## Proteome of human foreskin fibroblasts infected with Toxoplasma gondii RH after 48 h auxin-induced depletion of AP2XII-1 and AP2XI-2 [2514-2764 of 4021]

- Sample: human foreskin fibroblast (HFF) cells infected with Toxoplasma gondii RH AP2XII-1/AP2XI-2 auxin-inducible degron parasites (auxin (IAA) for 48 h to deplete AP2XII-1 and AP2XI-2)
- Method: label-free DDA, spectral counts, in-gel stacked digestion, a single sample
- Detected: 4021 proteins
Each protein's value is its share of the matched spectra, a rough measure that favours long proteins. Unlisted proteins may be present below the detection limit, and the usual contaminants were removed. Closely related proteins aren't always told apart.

Gene	Protein	Organism	Share (ppm)
TGVEG_212955	Pre-mRNA-splicing regulator WTAP	Toxoplasma gondii	86
TGVEG_318560	Protein-serine/threonine kinase	Toxoplasma gondii	86
BN1205_039180	Uncharacterized protein	Toxoplasma gondii	86
ST13P5	Putative protein FAM10A5	Homo sapiens	86
CRKL	Crk-like protein	Homo sapiens	86
FAHD1	Oxaloacetate tautomerase FAHD1, mitochondrial	Homo sapiens	86
BN1205_080470	Putative transmembrane protein	Toxoplasma gondii	86
ACOT7	Cytosolic acyl coenzyme A thioester hydrolase	Homo sapiens	86
BN1205_010720	Uncharacterized protein	Toxoplasma gondii	86
BN1205_008750	Dihydroorotate dehydrogenase (quinone), mitochondrial	Toxoplasma gondii	86
BN1205_052080	Actin, putative	Toxoplasma gondii	86
BN1205_081630	Bromodomain domain-containing protein	Toxoplasma gondii	86
BN1205_080440	Glutathione peroxidase	Toxoplasma gondii	86
BN1205_067420	Oligoendopeptidase F, putative	Toxoplasma gondii	86
BN1205_038360	Acetyl-CoA transporter, putative	Toxoplasma gondii	86
LAMTOR1	Ragulator complex protein LAMTOR1	Homo sapiens	86
BN1205_033580	Leucine-zipper-like transcriptional regulator 1, putative	Toxoplasma gondii	86
BN1205_001910	diphthine methyl ester synthase	Toxoplasma gondii	86
BN1205_004590	Putative transmembrane protein	Toxoplasma gondii	86
BN1205_103650	DNA helicase	Toxoplasma gondii	86
BN1205_092350	Histone H4	Toxoplasma gondii	86
BN1205_074260	Acetyltransferase domain-containing protein	Toxoplasma gondii	86
BN1205_019480	H/ACA ribonucleoprotein complex subunit	Toxoplasma gondii	86
SDCBP	Syntenin-1	Homo sapiens	86
EIF3G	Eukaryotic translation initiation factor 3 subunit G	Homo sapiens	86
MT-ND5	NADH-ubiquinone oxidoreductase chain 5	Homo sapiens	86
APRT	Adenine phosphoribosyltransferase	Homo sapiens	86
PTPA	Serine/threonine-protein phosphatase 2A activator	Homo sapiens	86
EMC2	ER membrane protein complex subunit 2	Homo sapiens	86
DCTN2	Dynactin subunit 2	Homo sapiens	86
TARDBP	TAR DNA-binding protein 43	Homo sapiens	86
GLO1	Lactoylglutathione lyase	Homo sapiens	86
U2AF1	Splicing factor U2AF 35 kDa subunit	Homo sapiens	86
RPL38	Large ribosomal subunit protein eL38	Homo sapiens	86
BCAP31	B-cell receptor-associated protein 31	Homo sapiens	86
TALDO1	Transaldolase	Homo sapiens	86
IDUA	Alpha-L-iduronidase	Homo sapiens	86
MCM5	DNA replication licensing factor MCM5	Homo sapiens	86
DUT	Deoxyuridine 5'-triphosphate nucleotidohydrolase, mitochondrial	Homo sapiens	86
ADSS2	Adenylosuccinate synthetase isozyme 2	Homo sapiens	86
TYMP	Thymidine phosphorylase	Homo sapiens	86
PRKAR1A	cAMP-dependent protein kinase type I-alpha regulatory subunit	Homo sapiens	86
DAD1	Dolichyl-diphosphooligosaccharide--protein glycosyltransferase subunit DAD1	Homo sapiens	86
BN1205_015890	Uncharacterized protein	Toxoplasma gondii	86
RPL21	Large ribosomal subunit protein eL21	Homo sapiens	86
BN1205_039300	Transmembrane protein	Toxoplasma gondii	86
TGVEG_313240	RNA helicase	Toxoplasma gondii	86
BN1205_004670	Symplekin tight junction carboxy-terminal protein	Toxoplasma gondii	86
BN1205_100820	DnaJ domain-containing protein	Toxoplasma gondii	86
BN1205_093070	Histidine acid phosphatase domain containing protein	Toxoplasma gondii	86
BN1205_074510	diacylglycerol kinase (ATP)	Toxoplasma gondii	86
BN1205_084710	Putative MYND finger protein	Toxoplasma gondii	86
BN1205_084920	Microneme protein MIC1	Toxoplasma gondii	86
BN1205_016680	Uncharacterized protein	Toxoplasma gondii	86
PPIF	Peptidyl-prolyl cis-trans isomerase F, mitochondrial	Homo sapiens	86
BN1205_018050	PWI domain-containing protein	Toxoplasma gondii	86
BN1205_061200	Autophagocytosis associated protein, putative	Toxoplasma gondii	86
BN1205_033860	Uncharacterized protein	Toxoplasma gondii	86
BN1205_052940	SPFH domain / Band 7 family domain-containing protein	Toxoplasma gondii	86
BN1205_008790	non-specific serine/threonine protein kinase	Toxoplasma gondii	86
BN1205_031710	Uncharacterized protein	Toxoplasma gondii	86
PPP1R12A	Protein phosphatase 1 regulatory subunit 12A	Homo sapiens	86
TGVEG_251630	Slc30a2 protein	Toxoplasma gondii	86
TGVEG_242030	Conserved oligomeric Golgi complex subunit 7	Toxoplasma gondii	86
TGVEG_309265	Oxidoreductase, short chain dehydrogenase/reductase family protein	Toxoplasma gondii	86
TGVEG_293320	Transmembrane protein	Toxoplasma gondii	86
PYCR2	Pyrroline-5-carboxylate reductase 2	Homo sapiens	86
BN1205_002720	Ras family domain-containing protein	Toxoplasma gondii	86
BN1205_079640	KH domain containing protein	Toxoplasma gondii	86
BN1205_038640	Uncharacterized protein	Toxoplasma gondii	86
BN1205_033510	Non-specific serine/threonine protein kinase	Toxoplasma gondii	86
BN1205_025500	Suppressor of forked protein SUF	Toxoplasma gondii	86
BN1205_092120	RNB-like protein domain containing protein	Toxoplasma gondii	86
BN1205_005760	MIF4G domain-containing protein	Toxoplasma gondii	86
BN1205_061300	MI domain-containing protein	Toxoplasma gondii	86
BN1205_037690	DNA-(apurinic or apyrimidinic site) endonuclease	Toxoplasma gondii	86
TGVEG_314740	PSP protein	Toxoplasma gondii	86
TGVEG_235450	Ubiquitin-conjugating enzyme subfamily protein	Toxoplasma gondii	86
BN1205_018260	Phosphoglycerate mutase family protein	Toxoplasma gondii	86
TGVEG_239530	alanine--glyoxylate transaminase	Toxoplasma gondii	86
TGVEG_289880	Transmembrane protein	Toxoplasma gondii	86
GNPAT	Dihydroxyacetone phosphate acyltransferase	Homo sapiens	86
ABCC4	ATP-binding cassette sub-family C member 4	Homo sapiens	86
ZW10	Centromere/kinetochore protein zw10 homolog	Homo sapiens	86
NUCB2	Nucleobindin-2	Homo sapiens	86
SSRP1	FACT complex subunit SSRP1	Homo sapiens	86
TCIRG1	V-type proton ATPase 116 kDa subunit a 3	Homo sapiens	86
BN1205_094120	Ubiquitin-conjugating enzyme E2, putative	Toxoplasma gondii	86
TGVEG_265370	Uncharacterized protein	Toxoplasma gondii	86
BN1205_098620	60S ribosomal protein L7a, putative	Toxoplasma gondii	86
BN1205_006430	Uncharacterized protein	Toxoplasma gondii	86
BN1205_036920	Ubiquitin-like domain-containing protein	Toxoplasma gondii	86
BN1205_037630	Mitochondrial carrier superfamily protein	Toxoplasma gondii	86
TGVEG_271760	Seryl-tRNA synthetase (SerRS2)	Toxoplasma gondii	86
BN1205_063510	Uncharacterized protein	Toxoplasma gondii	86
BN1205_069170	PX domain and WD40 repeat-containing protein	Toxoplasma gondii	86
BN1205_056140	Putative START-2 domain protein	Toxoplasma gondii	86
BN1205_079680	Phosphodiesterase	Toxoplasma gondii	86
EEF1B2	Elongation factor 1-beta	Homo sapiens	86
PSMA3	Proteasome subunit alpha type-3	Homo sapiens	86
PLCB3	1-phosphatidylinositol 4,5-bisphosphate phosphodiesterase beta-3	Homo sapiens	86
CSNK2B	Casein kinase II subunit beta	Homo sapiens	86
EPB41L2	Band 4.1-like protein 2	Homo sapiens	86
MSH6	DNA mismatch repair protein Msh6	Homo sapiens	86
XPOT	Exportin-T	Homo sapiens	86
DNAJA2	DnaJ homolog subfamily A member 2	Homo sapiens	86
VAPB	Vesicle-associated membrane protein-associated protein B/C	Homo sapiens	86
SGPL1	Sphingosine-1-phosphate lyase 1	Homo sapiens	86
OXSR1	Serine/threonine-protein kinase OSR1	Homo sapiens	86
STAU1	Double-stranded RNA-binding protein Staufen homolog 1	Homo sapiens	86
HPRT1	Hypoxanthine-guanine phosphoribosyltransferase	Homo sapiens	86
MMP1	Interstitial collagenase	Homo sapiens	86
UROD	Uroporphyrinogen decarboxylase	Homo sapiens	86
EIF2S2	Eukaryotic translation initiation factor 2 subunit 2	Homo sapiens	86
MGAT1	Alpha-1,3-mannosyl-glycoprotein 2-beta-N-acetylglucosaminyltransferase	Homo sapiens	86
TIMP3	Metalloproteinase inhibitor 3	Homo sapiens	86
NASP	Nuclear autoantigenic sperm protein	Homo sapiens	86
NT5C2	Cytosolic purine 5'-nucleotidase	Homo sapiens	86
HDGF	Hepatoma-derived growth factor	Homo sapiens	86
BN1205_019430	Glideosome-associated protein with multiple-membrane spans GAPM3	Toxoplasma gondii	86
BN1205_014910	Protein transport protein SEC31	Toxoplasma gondii	86
BN1205_037050	E3 ubiquitin protein ligase	Toxoplasma gondii	86
EMD	Emerin	Homo sapiens	86
HIBCH	3-hydroxyisobutyryl-CoA hydrolase, mitochondrial	Homo sapiens	86
GIGYF2	GRB10-interacting GYF protein 2	Homo sapiens	86
DNAJC10	DnaJ homolog subfamily C member 10	Homo sapiens	86
PNPLA6	Patatin-like phospholipase domain-containing protein 6	Homo sapiens	86
ABHD12	Lysophosphatidylserine lipase ABHD12	Homo sapiens	86
PDPR	Pyruvate dehydrogenase phosphatase regulatory subunit, mitochondrial	Homo sapiens	86
UHRF1	E3 ubiquitin-protein ligase UHRF1	Homo sapiens	86
ALG2	Alpha-1,3/1,6-mannosyltransferase ALG2	Homo sapiens	86
BN1205_019780	Poly(A) RNA export protein, putative	Toxoplasma gondii	86
SLC12A4	Solute carrier family 12 member 4	Homo sapiens	86
SMC3	Structural maintenance of chromosomes protein 3	Homo sapiens	86
TGVEG_201150	Heavy metal translocating P-type ATPase subfamily protein	Toxoplasma gondii	86
BN1205_011820	Putative vacuolar protein sorting 16	Toxoplasma gondii	86
BN1205_045610	OST-HTH associated domain protein	Toxoplasma gondii	86
BN1205_017900	ATP-dependent RNA helicase	Toxoplasma gondii	86
TGVEG_319550	GDT1 family protein	Toxoplasma gondii	86
BN1205_030090	Uncharacterized protein	Toxoplasma gondii	86
BN1205_085760	SRS38B	Toxoplasma gondii	86
TGVEG_272040	WD domain, G-beta repeat-containing protein	Toxoplasma gondii	86
BN1205_017930	Deoxyribose-phosphate aldolase	Toxoplasma gondii	86
BN1205_020750	Probable UDP-N-acetylglucosamine--peptide N-acetylglucosaminyltransferase SPINDLY	Toxoplasma gondii	86
BN1205_074610	Nucleoporin autopeptidase	Toxoplasma gondii	86
TGVEG_257960	mannose-1-phosphate guanylyltransferase	Toxoplasma gondii	86
SF3A3	Splicing factor 3A subunit 3	Homo sapiens	86
PITPNB	Phosphatidylinositol transfer protein beta isoform	Homo sapiens	86
BN1205_079010	ATPase, putative	Toxoplasma gondii	86
ADD1	Alpha-adducin	Homo sapiens	86
BN1205_073580	Putative transmembrane protein	Toxoplasma gondii	86
BN1205_071500	Putative transmembrane protein	Toxoplasma gondii	86
BN1205_072780	KRR1 small subunit processome component	Toxoplasma gondii	86
BN1205_064380	Acyltransferase domain-containing protein	Toxoplasma gondii	86
BN1205_017170	Thioredoxin domain-containing protein	Toxoplasma gondii	86
BN1205_019180	Zinc finger PHD-type domain-containing protein	Toxoplasma gondii	86
BN1205_062720	Uncharacterized protein	Toxoplasma gondii	86
BN1205_067370	Putative transmembrane protein	Toxoplasma gondii	86
BN1205_067910	Uncharacterized protein	Toxoplasma gondii	86
BN1205_074170	RNA helicase	Toxoplasma gondii	86
BN1205_076880	WD domain, G-beta repeat-containing protein	Toxoplasma gondii	86
BN1205_009870	Cation-transporting ATPase, putative	Toxoplasma gondii	86
MCTS1	Malignant T-cell-amplified sequence 1	Homo sapiens	86
TMEM14C	Transmembrane protein 14C	Homo sapiens	86
SLC2A14	Solute carrier family 2, facilitated glucose transporter member 14	Homo sapiens	86
BN1205_107230	Putative transmembrane protein	Toxoplasma gondii	86
BN1205_101340	Dynactin subunit 4	Toxoplasma gondii	86
BN1205_029030	SUSA family	Toxoplasma gondii	86
BN1205_049250	HMG box domain-containing protein	Toxoplasma gondii	86
RAB1B	Ras-related protein Rab-1B	Homo sapiens	86
TUBA1C	Tubulin alpha-1C chain	Homo sapiens	86
BN1205_070480	Diphthamide biosynthesis protein	Toxoplasma gondii	86
TOR1B	Torsin-1B	Homo sapiens	86
TGVEG_233220	Transmembrane protein	Toxoplasma gondii	86
TGVEG_230220	Vacuolar protein sorting 11 carboxy-terminal protein	Toxoplasma gondii	86
BN1205_064980	Pseudouridylate synthase 1, putative	Toxoplasma gondii	86
BN1205_042280	SRS19C	Toxoplasma gondii	86
GNAQ	Guanine nucleotide-binding protein G(q) subunit alpha	Homo sapiens	86
TGVEG_267420	Mago nashi family protein 2	Toxoplasma gondii	86
BN1205_049280	RNA helicase	Toxoplasma gondii	86
CDK1	Cyclin-dependent kinase 1	Homo sapiens	86
TOR1AIP2	Torsin-1A-interacting protein 2	Homo sapiens	86
BN1205_049030	Acyl carrier protein	Toxoplasma gondii	86
BN1205_085465	SRS36D	Toxoplasma gondii	86
BN1205_100620	Rhoptry protein ROP10	Toxoplasma gondii	86
TGVEG_216220	AP2 domain transcription factor AP2XI-5	Toxoplasma gondii	86
BN1205_004200	Dynein light intermediate chain	Toxoplasma gondii	86
TGVEG_310960	Vacuolar atp synthase subunit f	Toxoplasma gondii	86
BN1205_096470	TPR domain-containing protein	Toxoplasma gondii	86
TGVEG_312618	Apoptosis antagonizing transcription factor	Toxoplasma gondii	86
BN1205_094450	Putative transmembrane protein	Toxoplasma gondii	86
BN1205_073300	Transmembrane protein	Toxoplasma gondii	86
TGVEG_305770	ABC transporter, ATP-binding domain-containing protein	Toxoplasma gondii	86
BN1205_097320	MORN repeat-containing protein	Toxoplasma gondii	86
BN1205_094950	MYND finger domain-containing protein	Toxoplasma gondii	86
BN1205_094960	Small nuclear ribonucleoprotein putative	Toxoplasma gondii	86
BN1205_021530	Protein kinase (Incomplete catalytic triad)	Toxoplasma gondii	86
BN1205_005570	CRAL/TRIO domain-containing protein	Toxoplasma gondii	86
BN1205_005270	Uncharacterized protein	Toxoplasma gondii	86
BN1205_107660	RNA polymerase II accessory factor CDC73	Toxoplasma gondii	86
TPM3	Tropomyosin alpha-3 chain	Homo sapiens	86
EIF4A3	Eukaryotic initiation factor 4A-III	Homo sapiens	86
HSPA2	Heat shock-related 70 kDa protein 2	Homo sapiens	86
LEMD3	Inner nuclear membrane protein Man1	Homo sapiens	86
BN1205_083325	Phosphatidylinositol transfer protein beta isoform, putative	Toxoplasma gondii	86
BN1205_056210	Vacuolar import/degradation Vid27 C-terminal domain-containing protein	Toxoplasma gondii	86
BN1205_053180	Leucine rich repeat containing protein	Toxoplasma gondii	86
DST	Dystonin	Homo sapiens	86
BN1205_046775	Dolichyl-diphosphooligosaccharide--protein glycosyltransferase subunit 1	Toxoplasma gondii	86
BN1205_091690	AMP-activated protein kinase subunit, putative	Toxoplasma gondii	86
BN1205_067440	SNF2/RAD54 helicase family protein	Toxoplasma gondii	86
TGVEG_260140	mannose-6-phosphate isomerase	Toxoplasma gondii	86
TGVEG_222192	Protein HGH1 C-terminal domain-containing protein	Toxoplasma gondii	86
BN1205_010020	RNA-directed RNA polymerase	Toxoplasma gondii	86
SLC4A7	Sodium bicarbonate cotransporter 3	Homo sapiens	86
NPTN	Neuroplastin	Homo sapiens	86
ADD3	Gamma-adducin	Homo sapiens	86
TEX10	Testis-expressed protein 10	Homo sapiens	86
TOMM22	Mitochondrial import receptor subunit TOM22 homolog	Homo sapiens	86
LMF2	Lipase maturation factor 2	Homo sapiens	86
PRRC1	Protein PRRC1	Homo sapiens	86
ANP32B	Acidic leucine-rich nuclear phosphoprotein 32 family member B	Homo sapiens	86
THOC2	THO complex subunit 2	Homo sapiens	86
LPCAT2	Lysophosphatidylcholine acyltransferase 2	Homo sapiens	86
PITRM1	Presequence protease, mitochondrial	Homo sapiens	86
ETFDH	Electron transfer flavoprotein-ubiquinone oxidoreductase, mitochondrial	Homo sapiens	86
ATP6V1E1	V-type proton ATPase subunit E 1	Homo sapiens	71
PURA	Transcriptional activator protein Pur-alpha	Homo sapiens	71
SNRPE	Small nuclear ribonucleoprotein E	Homo sapiens	71
ATP5MF	ATP synthase F(0) complex subunit f, mitochondrial	Homo sapiens	71
RPL27A	Large ribosomal subunit protein uL15	Homo sapiens	71
PTGES3	Prostaglandin E synthase 3	Homo sapiens	71
SNRPA	U1 small nuclear ribonucleoprotein A	Homo sapiens	71
SLFN5	Schlafen family member 5	Homo sapiens	71
CBX3	Chromobox protein homolog 3	Homo sapiens	71
BLMH	Bleomycin hydrolase	Homo sapiens	71
PPP1R7	Protein phosphatase 1 regulatory subunit 7	Homo sapiens	71
ADRM1	Proteasomal ubiquitin receptor ADRM1	Homo sapiens	71
WASHC4	WASH complex subunit 4	Homo sapiens	71
FAM98B	Protein FAM98B	Homo sapiens	71
COLEC12	Collectin-12	Homo sapiens	71
POGLUT2	Protein O-glucosyltransferase 2	Homo sapiens	71
EXOC8	Exocyst complex component 8	Homo sapiens	71
HSD17B11	Estradiol 17-beta-dehydrogenase 11	Homo sapiens	71
SERBP1	SERPINE1 mRNA-binding protein 1	Homo sapiens	71
PPP4R1	Serine/threonine-protein phosphatase 4 regulatory subunit 1	Homo sapiens	71
SIGMAR1	Sigma non-opioid intracellular receptor 1	Homo sapiens	71
NAT10	RNA cytidine acetyltransferase	Homo sapiens	71
GLIPR2	Golgi-associated plant pathogenesis-related protein 1	Homo sapiens	71
NXF1	Nuclear RNA export factor 1	Homo sapiens	71
COPS3	COP9 signalosome complex subunit 3	Homo sapiens	71